**BZZ1 – Protein BZZ1 in Candida albicans**

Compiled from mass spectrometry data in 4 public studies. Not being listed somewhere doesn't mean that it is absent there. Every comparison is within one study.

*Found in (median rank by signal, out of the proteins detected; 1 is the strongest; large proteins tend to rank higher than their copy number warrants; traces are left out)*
• cultured cells  no. 1800 of 3600 (3 studies, 1100 to 2900)
• bone marrow-derived macrophages (Mus musculus with Candida albicans)  no. 5400 of 9300 (1 study)

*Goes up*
• Candida albicans SC5314 cells | Lee medium vs YNB minimal medium | 2.1x (n=4)